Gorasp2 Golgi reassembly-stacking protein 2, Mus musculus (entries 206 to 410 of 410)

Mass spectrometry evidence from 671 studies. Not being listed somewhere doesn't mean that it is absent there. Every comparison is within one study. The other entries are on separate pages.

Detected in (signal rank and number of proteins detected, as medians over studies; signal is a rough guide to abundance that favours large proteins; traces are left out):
striatum  #2100 of 6100 (6 studies, 1800 to 3000)
embryonic stem cells  #1900 of 4900 (24 studies, middle half 1700 to 2400)
spleen T cells  #1600 of 3300 (1 study)
RAW264.7 cells (Mus musculus with Streptococcus suis)  #1500 of 2800 (1 study)
LLC cells  #2000 of 5500 (1 study)
brain  #2100 of 5700 (32 studies, middle half 1900 to 2900)
CGR8 cells  #2200 of 6000 (1 study)
activated splenocytes  #2000 of 5000 (1 study)
cortical astrocytes  #1700 of 3900 (2 studies, 740 to 2700)
microglia  #2200 of 6300 (7 studies, 1400 to 3100)
spermatocytes  #2300 of 7000 (1 study)
hematopoietic progenitor cells  #2300 of 6600 (1 study)
muscle satellite cells  #1500 of 2700 (1 study)
blood progenitor cells  #2600 of 8300 (1 study)
skeletal muscle  #1800 of 3800 (9 studies, middle half 1400 to 2100)
mesangial cells  #1700 of 3500 (1 study)
small intestine epithelium  #1900 of 4200 (2 studies, 1800 to 1900)
colon (Mus musculus with Citrobacter rodentium)  #2000 of 4700 (1 study)
lens  #1600 of 3100 (2 studies, 1400 to 1900)
gastrocnemius muscle  #2000 of 4700 (2 studies, 1800 to 2200)
mixed forebrain culture  #1700 of 3300 (1 study)
neocortex  #2100 of 5100 (1 study)
MEF cells  #2100 of 5100 (1 study)
subcutaneous white adipose tissue  #2300 of 6100 (3 studies, 1800 to 4100)
mammary xenograft tumor (Homo sapiens with Mus musculus)  #2700 of 8100 (1 study)
activated T cells  #1400 of 2300 (1 study)
left ventricle  #2100 of 4900 (3 studies, 1900 to 2300)
retinal progenitor cells  #2100 of 4700 (1 study)
right ventricle  #2100 of 5000 (2 studies, 2000 to 2200)
pulmonary artery smooth muscle cells  #1400 of 2200 (1 study)
heart  #2000 of 4400 (21 studies, middle half 1600 to 2200)
prefrontal cortex  #2300 of 5600 (4 studies, 1700 to 3000)
thalamus  #2900 of 8800 (1 study)
CT26 cells  #1400 of 2100 (1 study)
bone marrow-derived macrophages (Mus musculus with Mycobacterium avium)  #1400 of 2100 (1 study)
Y1 cells  #1800 of 3400 (1 study)
brainstem  #2200 of 5000 (2 studies, 1800 to 2600)
colon epithelium (Mus musculus with Citrobacter rodentium)  #2500 of 6300 (1 study)
glomerulus  #2500 of 6200 (4 studies, 2400 to 2700)
synovial fluid cells  #1800 of 3100 (1 study)
J774A.1 cells  #2500 of 5900 (1 study)
blastocyst  #2300 of 5100 (2 studies, 2200 to 2400)
forebrain  #2800 of 7600 (1 study)
bone marrow pro/pre-B cells  #2100 of 4200 (1 study)
olfactory bulb  #2300 of 4800 (2 studies, 1600 to 3000)
embryo  #2400 of 5400 (2 studies, 2200 to 2700)
cerebrospinal fluid  #1800 of 2800 (1 study)
frontal cortex  #2500 of 5400 (2 studies, 2200 to 2800)
B cells  #2800 of 6800 (2 studies, 1900 to 3700)
spinal cord  #2000 of 3500 (3 studies, 1800 to 2000)
naive CD8+ T cells  #2300 of 4700 (2 studies, 2200 to 2400)
brown adipose tissue  #2600 of 5600 (6 studies, 1800 to 2900)
embryo head  #2900 of 7400 (1 study)
spermatogonia  #2600 of 5900 (2 studies, 2100 to 3100)
quadriceps muscle  #2300 of 4700 (2 studies, 2300 to 2400)
alveolar macrophages  #2200 of 4000 (1 study)
lung adenocarcinoma cells  #2600 of 5500 (1 study)
naive CD4+ T cells  #2200 of 3800 (3 studies, 2100 to 3100)
Hoxb8-derived neutrophils  #2200 of 3900 (1 study)
muscle-tendon junction  #2100 of 3400 (1 study)
immortalized macrophages  #2500 of 4900 (1 study)
calvaria  #2500 of 4600 (1 study)
hippocampal neurons  #3100 of 7300 (2 studies, 2100 to 4200)
podocytes  #2700 of 5500 (2 studies, 1300 to 4100)
osteoclasts  #2200 of 3400 (1 study)
muscle  #2200 of 3500 (1 study)
MIN6 cells  #2800 of 5600 (2 studies, 940 to 4700)
adipose tissue  #3100 of 6500 (1 study)
forepaw  #2300 of 3500 (1 study)
E0771 cells  #3100 of 6000 (1 study)
lung neutrophils  #2500 of 4000 (2 studies)
forebrain excitatory neurons  #2800 of 4700 (1 study)
B16-F10 cells  #3500 of 7400 (1 study)
activated CD4+ T cells  #2800 of 4600 (2 studies, 2600 to 3000)
T-cell blasts  #2800 of 4100 (1 study)
N9 microglia  #3400 of 6300 (1 study)
NSC-34 cells  #3500 of 6300 (1 study)
ML-1 cells  #3800 of 7000 (1 study)
large intestine  #4200 of 7300 (1 study)
cardiomyocytes  #3800 of 5800 (2 studies)
glomeruli  #5800 of 9700 (1 study)

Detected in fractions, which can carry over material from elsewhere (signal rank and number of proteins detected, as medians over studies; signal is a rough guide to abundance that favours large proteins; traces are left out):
dental epithelium, nucleus  #170 of 2000 (1 study)
dental epithelium, cytoplasm  #120 of 790 (1 study)
pancreas, peptide fraction (molecular weight cut-off filtrate)  #120 of 510 (1 study)
Matrigel, extracellular matrix  #140 of 460 (1 study)
small intestinal epithelial cells, cytosol  #550 of 4900 (1 study)
cortical neuron soma, soma  #650 of 5800 (1 study)
MIN6 cells, culture medium  #280 of 1100 (1 study)
C2C12 cells, nucleus  #700 of 5800 (1 study)
bone marrow, membranes  #920 of 8500 (1 study)
embryonic fibroblasts, membranes  #630 of 3700 (1 study)
C2C12 cells, cytoplasm  #990 of 6900 (1 study)
cerebral cortex, cytosol  #1100 of 8200 (1 study)
small intestinal epithelial cells, membranes  #980 of 6400 (1 study)
kidney, nuclear extract  #1000 of 7200 (1 study)
hippocampus, cytosol  #1100 of 7800 (1 study)
astrocytes, culture medium  #770 of 3400 (1 study)
bone marrow, cytoplasm  #1200 of 7300 (1 study)
cortical neuron neurites, neurites  #940 of 4500 (1 study)
retina photoreceptor segments, photoreceptor segments  #800 of 3000 (1 study)
lung, nuclear extract  #1300 of 7400 (1 study)
mesothelial cells, cytosol  #1000 of 4200 (1 study)
liver, nuclear extract  #1300 of 6500 (1 study)
retina outer nuclear layer, outer nuclear layer  #940 of 3200 (1 study)
gonadal white adipocytes, culture medium  #1400 of 6900 (1 study)
liver, cytoplasm  #1500 of 6600 (1 study)
cerebral cortex, synaptoneurosomes  #2300 of 8600 (1 study)

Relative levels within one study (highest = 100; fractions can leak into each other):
left atrium 100, right atrium 97, left ventricle 45, right ventricle 41
tendon 100, skeletal muscle 34, muscle-tendon junction 30
dorsal root ganglion 100, paw skin 86, sciatic nerve 34, dorsal spinal cord 23
fractions of 4T1 cells: 2800 g pellet 100, large extracellular vesicles 92, small extracellular vesicles 59, blebbisomes 31, down to motile vesicles 17

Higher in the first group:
trametinib plus nintedanib (7 days) vs untreated, in secreted proteins in concentrated culture supernatant of mouse 9091 pancreatic cancer cells: 2.9-fold (n=3)
ZNG1 mutant vs wild type, both with Beng50, in cultured mouse cells with mutant ZNG1 vs cultured mouse cells with wild-type ZNG1: 1.6-fold (n=4)
Bud23 knockout (Mck-Cre) vs Cre-negative littermate control, in hearts of 26-day-old Bud23 fl/fl mice: quantified only in Bud23 knockout (n=3)
heterozygous Chchd10 mutant knock-in vs wild type, in heart tissue of mice: 1.9-fold (n=4)
Barth syndrome model vs wild type, both given solvent, in heart tissue of mice: 2.9-fold (n=3)
AAV wild-type Rbm20 vs PBS, in wild-type mice, in hearts of mice: 1.3-fold (n=4)
Mycobacterium tuberculosis infection (MOI 5, 24 h) vs uninfected, in J774.2 mouse macrophage cells: 1.5-fold (n=3)
DEN-induced tumor vs saline-treated liver, in mitochondria isolated from liver of adult C3H/HeJ mice: 2.5-fold (n=8)
DEN-induced tumor vs nontumor tissue of DEN-treated mice, in mitochondria isolated from liver of adult C3H/HeJ mice: 3.4-fold (n=9)
Apc/Smad4 intestinal cancer cachexia vs wild-type littermates, females, in liver of C57BL/6N-background mice: 1.3-fold (n=2)
Apc/Smad4 intestinal cancer cachexia vs wild-type littermates, males, in liver of C57BL/6N-background mice: 1.4-fold (n=2)
SEKI melanoma xenograft cachexia vs tumour-free controls, females, in liver of BALB/c nude mice: 1.4-fold (n=2)
hepatocyte Tsc1 knockout with RagA GTP vs wild type, in livers of adult female mice after 24 h fasting: 1.8-fold (n=4)
Nedd4-2 conditional knockout vs control, both on vehicle food, in lungs of adult mice with doxycycline-inducible Nedd4-2 deletion in lung epithelial cells and littermate controls: 1.5-fold (n=8)
LPS plus insulin vs saline control, in lung of adult male C57BL/6 mice: quantified only in LPS + insulin (n=3)
bleomycin vs saline, in Vcan heterozygous mice, in lung tissue of mice: 2.2-fold (n=3)
IL-4 and IL-33 vs untreated, in cultured primary mouse mast cells: 1.9-fold (n=4)
IgE, IL-4 and IL-33 vs untreated, in cultured primary mouse mast cells: 1.9-fold (n=4)
APP NL-G-F knock-in vs wild type, 12 months old, in CD11b-positive microglia isolated from cerebrum of mice: 1.9-fold (n=3)
beta-cell Atg7 knockout vs littermate control, in islets of Langerhans from young adult mice: 1.3-fold (n=3)
zygotene vs leptotene spermatocytes, in sorted male germ cells from mouse testis: 1.9-fold (n=3)

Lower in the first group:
anti-IgM (40 h) vs naive, in B cells purified from lymph nodes of adult C57BL/6 mice: 1.5-fold (n=3)
anti-IgM + anti-CD40 + IL-4 (40 h) vs naive, in B cells purified from lymph nodes of adult C57BL/6 mice: 1.5-fold (n=3)
anti-IgM + IL-4 (40 h) vs naive, in B cells purified from lymph nodes of adult C57BL/6 mice: 1.7-fold (n=3)
voluntary wheel running vs sedentary, male mice at ZT4, in biceps femoris muscle of young mice: 1.5-fold (n=3)
blastocyst vs full-grown oocyte, in blastocysts from C57BL/6J female x PWK/PhJ male mice, cultured in vitro from 8-cell embryos vs full-grown oocytes of C57BL/6J female mice: 2.1-fold (n=2)
DSS colitis day 80 vs healthy, in decellularized extracellular matrix of colon from mice: 3.7-fold (n=5)
epithelial Dhps deletion vs floxed control, both infected with Citrobacter rodentium, in isolated colonic epithelial cells of mice: 2.5-fold (n=3)
epiblast-like stem cells (72 h) vs 2iL ground state, in mouse E14Tg2a embryonic stem cells: 1.5-fold (n=3)
2iL to serum/LIF for 3 days vs 2iL, in mouse E14Tg2a embryonic stem cells: 1.6-fold (n=3)
day 21 vs day 7 of osteogenic differentiation, in matrix vesicles isolated from extracellular matrix of MC3T3-E1 mouse osteoblast cultures: 2.3-fold (n=3)
osmotic stress (sucrose 450 mosm/L, 24 h) vs control medium, both mock transfected, in mouse embryonic fibroblast (MEF) cells: 2.8-fold (n=5)
osmotic stress (sucrose 450 mosm/L, 24 h) vs control medium, both Bpgm knockdown, in mouse embryonic fibroblast (MEF) cells: 2-fold (n=5)
valinomycin vs vehicle, in mouse NIH-3T3 fibroblasts: 1.8-fold (n=3)
24 h 2D culture of primary hepatocytes vs whole liver, in primary hepatocytes isolated from liver of adult male C57BL/6NTac mice and 2D-cultured vs liver of adult male C57BL/6NTac mice: 2.8-fold (n=8)
old vs young, in back skin of mice: 1.4-fold (n=4)

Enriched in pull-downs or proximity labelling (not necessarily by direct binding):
FZD4-BioID pull-down vs GFP-BioID pull-down, in streptavidin pull-downs of V5-FZD4-BioID from mouse bEnd.3 brain endothelial cells vs streptavidin pull-downs of GFP-BioID from mouse bEnd.3 brain endothelial cells: 34-fold (n=2)
anti-ARID1A pull-down vs rabbit IgG control, in anti-ARID1A pull-downs from mouse embryonic stem cells vs anti-rabbit IgG pull-downs from mouse embryonic stem cells: 2.6-fold (n=3)
LysoTag (L+) lysosome IP vs control (L-) IP, in lysosome immunoprecipitates from liver of adult mice: 41-fold (n=3)

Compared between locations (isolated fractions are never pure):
MoVes vs small EVs, in extracellular vesicles from mouse 4T1 breast cancer cells: 3-fold lower (n=3)
MoVes vs large EVs, in extracellular vesicles from mouse 4T1 breast cancer cells: 6-fold lower (n=3)
pericentric heterochromatin vs whole nuclei, brain, in Mus musculus brain: 18-fold lower (n=3)
distal vs proximal colon epithelium, in Mus musculus: 1.9-fold lower (n=4)
dorsal spinal cord vs dorsal root ganglia, in Mus musculus: 4.3-fold lower (n=6)
left atrium vs left ventricle, in heart tissue of mice: 2.2-fold higher (n=3)
liver vs brain, in Mus musculus: 1.4-fold higher (n=2)
nucleus vs whole cell input, in mouse neural stem cells: 1.8-fold lower (n=4)
nucleus vs cytosol, in mouse neural stem cells: 1.6-fold lower (n=4)
pDC vs cDC2, in Mus musculus: 2.7-fold higher (n=4)
right atrium vs right ventricle, in heart tissue of mice: 2.2-fold higher (n=3)
tendon vs central muscle, in soleus muscle of mice, dissected into parts: 3.2-fold higher (n=4)
tendon vs muscle-tendon junction, in soleus muscle of mice, dissected into parts: 3.2-fold higher (n=4)

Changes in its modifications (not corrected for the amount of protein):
S214 phosphorylation (Q99JX3): dexamethasone vs untreated, both insulin-stimulated, in mouse 3T3-L1 adipocytes differentiated in culture: 2.4-fold higher (n=4)
S214 phosphorylation (Q99JX3): dexamethasone vs untreated, both unstimulated, in mouse 3T3-L1 adipocytes differentiated in culture: 3-fold higher (n=4)
S214 phosphorylation (Q99JX3): long-acting glucagon analogue vs vehicle, chow diet, in liver of mice: 4.8-fold higher (n=4)
S26 phosphorylation (Q99JX3): pilocarpine-induced status epilepticus vs mock treatment, both 24 h after, diazepam given to both, in hippocampus of adult male C57BL/6N mice: 5.3-fold higher (n=4)
S411 phosphorylation (Q99JX3): chronic insulin vs untreated, both insulin-stimulated, in mouse 3T3-L1 adipocytes differentiated in culture: 2.2-fold higher (n=4)
S411 phosphorylation (Q99JX3): dexamethasone vs untreated, both insulin-stimulated, in mouse 3T3-L1 adipocytes differentiated in culture: 1.6-fold higher (n=4)
S411 phosphorylation (Q99JX3): TNF vs untreated, both insulin-stimulated, in mouse 3T3-L1 adipocytes differentiated in culture: 1.8-fold higher (n=4)
S411 phosphorylation (Q99JX3): antimycin A vs untreated, both insulin-stimulated, in mouse 3T3-L1 adipocytes differentiated in culture: 1.8-fold higher (n=4); this study has 2 more such comparisons
S411 phosphorylation (Q99JX3): HBSS starvation (1 h) vs fed DMEM, in ULK1-re-expressing cells, in ULK1/ULK2 double knockout mouse embryonic fibroblasts: 1.9-fold lower (n=5)
S418 phosphorylation (Q99JX3): BCNU and auranofin (2 h) vs untreated, both without insulin, in 3T3-L1 adipocytes differentiated in culture from fibroblasts: 2.8-fold higher (n=4)
S418 phosphorylation (Q99JX3): BCNU and auranofin (2 h) vs untreated, both stimulated with insulin, in 3T3-L1 adipocytes differentiated in culture from fibroblasts: 3.3-fold higher (n=4)
S418 phosphorylation (Q99JX3): insulin stimulation vs no insulin, both untreated, in 3T3-L1 adipocytes differentiated in culture from fibroblasts: 6.5-fold higher (n=4)
S418 phosphorylation (Q99JX3): insulin (100 nM, 10 min) vs no insulin, in control cells, in mouse 3T3-L1 adipocytes differentiated in culture: 13-fold higher (n=6)
S418 phosphorylation (Q99JX3): insulin (100 nM, 10 min) vs no insulin, in dexamethasone-treated cells, in mouse 3T3-L1 adipocytes differentiated in culture: 15-fold higher (n=4)
S418 phosphorylation (Q99JX3): insulin (100 nM, 10 min) vs no insulin, in TNF-treated cells, in mouse 3T3-L1 adipocytes differentiated in culture: 4.5-fold higher (n=4)
S418 phosphorylation (Q99JX3): insulin (100 nM, 10 min) vs no insulin, in MPQ-treated cells, in mouse 3T3-L1 adipocytes differentiated in culture: 9.7-fold higher (n=4); this study has 3 more such comparisons
S418 phosphorylation (Q99JX3): HBSS starvation (1 h) vs fed DMEM, in ULK1-re-expressing cells, in ULK1/ULK2 double knockout mouse embryonic fibroblasts: 2.3-fold lower (n=5)
S418 phosphorylation (Q99JX3): etoposide (0.5 µM, 4 h) vs untreated, in mouse embryonic stem cells grown in SILAC medium: 3.4-fold lower (n=2)
S418 phosphorylation (Q99JX3): 32 °C vs 37 °C, both in 350 mOsm/l medium, in quiescent primary lung fibroblasts from mice, grown to confluence in culture: 1.6-fold lower (n=2)
S418 phosphorylation (Q99JX3): p38a deletion (4-hydroxytamoxifen) vs ethanol vehicle, in mouse mammary tumour cells with a conditional p38a (Mapk14) allele, SILAC-labelled cultures, phosphopeptide-enriched: 1.8-fold higher (n=7)
S418 phosphorylation (Q99JX3): day 3 vs day 1 after plating, wild-type Erk1, in mouse NIH3T3 cell clones stably expressing human Erk1: 4.5-fold lower (n=3)
S418 phosphorylation (Q99JX3): day 3 vs day 1 after plating, Erk1 R84H, in mouse NIH3T3 cell clones stably expressing human Erk1: 3.6-fold lower (n=3)
S432 phosphorylation (Q99JX3): chronic insulin vs untreated, both insulin-stimulated, in mouse 3T3-L1 adipocytes differentiated in culture: 2.1-fold higher (n=4)
S448 phosphorylation (Q99JX3): high KCl (56 mM, 5 min) vs low KCl (5.6 mM, 5 min), in cultured hippocampal neurons from mouse embryos (DIV21): 1.7-fold lower (n=4)
T222 phosphorylation (Q99JX3): BCNU and auranofin (2 h) vs untreated, both stimulated with insulin, in 3T3-L1 adipocytes differentiated in culture from fibroblasts: 2.5-fold higher (n=4)
T222 phosphorylation (Q99JX3): insulin stimulation vs no insulin, both untreated, in 3T3-L1 adipocytes differentiated in culture from fibroblasts: 4.3-fold higher (n=4)
T222 phosphorylation (Q99JX3): insulin (100 nM, 10 min) vs no insulin, in control cells, in mouse 3T3-L1 adipocytes differentiated in culture: 2.7-fold higher (n=6)
T222 phosphorylation (Q99JX3): insulin (100 nM, 10 min) vs no insulin, in TNF-treated cells, in mouse 3T3-L1 adipocytes differentiated in culture: 1.6-fold higher (n=4)
T222 phosphorylation (Q99JX3): insulin (100 nM, 10 min) vs no insulin, in MPQ-treated cells, in mouse 3T3-L1 adipocytes differentiated in culture: 4.7-fold higher (n=4)
T222 phosphorylation (Q99JX3): insulin (100 nM, 10 min) vs no insulin, in antimycin A-treated cells, in mouse 3T3-L1 adipocytes differentiated in culture: 2-fold higher (n=4)
T222 phosphorylation (Q99JX3): chronic insulin vs untreated, both insulin-stimulated, in mouse 3T3-L1 adipocytes differentiated in culture: 2.1-fold lower (n=4)
T222 phosphorylation (Q99JX3): HBSS starvation (1 h) vs fed DMEM, in ULK1-re-expressing cells, in ULK1/ULK2 double knockout mouse embryonic fibroblasts: 3.1-fold lower (n=5)
T222 phosphorylation (Q99JX3): norepinephrine (30 min) vs untreated, in isolated pancreatic islets of mice: 1.5-fold higher (n=3)
T222 and/or T225 phosphorylation (Q99JX3): JAK2 V617F vs wild-type JAK2, both untreated, in mouse Ba/F3 pro-B cells expressing JAK2: quantified only in WT untreated (n=4)
T222 and/or T225 phosphorylation (Q99JX3): EPO vs untreated, wild-type JAK2, in mouse Ba/F3 pro-B cells expressing JAK2: 2.2-fold higher (n=4)
T225 phosphorylation (Q99JX3): BCNU and auranofin (2 h) vs untreated, both stimulated with insulin, in 3T3-L1 adipocytes differentiated in culture from fibroblasts: 2.7-fold higher (n=4)
T225 phosphorylation (Q99JX3): insulin (100 nM, 10 min) vs no insulin, in control cells, in mouse 3T3-L1 adipocytes differentiated in culture: 2.7-fold higher (n=6)
T225 phosphorylation (Q99JX3): insulin (100 nM, 10 min) vs no insulin, in TNF-treated cells, in mouse 3T3-L1 adipocytes differentiated in culture: 1.6-fold higher (n=4)
T225 phosphorylation (Q99JX3): insulin (100 nM, 10 min) vs no insulin, in MPQ-treated cells, in mouse 3T3-L1 adipocytes differentiated in culture: 4.7-fold higher (n=4)
T225 phosphorylation (Q99JX3): insulin (100 nM, 10 min) vs no insulin, in antimycin A-treated cells, in mouse 3T3-L1 adipocytes differentiated in culture: 2-fold higher (n=4)
T225 phosphorylation (Q99JX3): chronic insulin vs untreated, both insulin-stimulated, in mouse 3T3-L1 adipocytes differentiated in culture: 2.1-fold lower (n=4)
T225 phosphorylation (Q99JX3): HBSS starvation (1 h) vs fed DMEM, in ULK1-re-expressing cells, in ULK1/ULK2 double knockout mouse embryonic fibroblasts: 2.1-fold lower (n=5)